## APZ42_033597 – Phenylalanine--tRNA ligase, Daphnia magna [A0A164KX48]

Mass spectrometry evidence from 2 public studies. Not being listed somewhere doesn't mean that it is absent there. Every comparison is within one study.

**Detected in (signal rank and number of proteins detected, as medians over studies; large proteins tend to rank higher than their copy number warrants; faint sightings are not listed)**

  whole organism: rank 830 of 2300 (1 study)
  gut: rank 1300 of 5000 (1 study)
  whole body: rank 1700 of 4400 (1 study)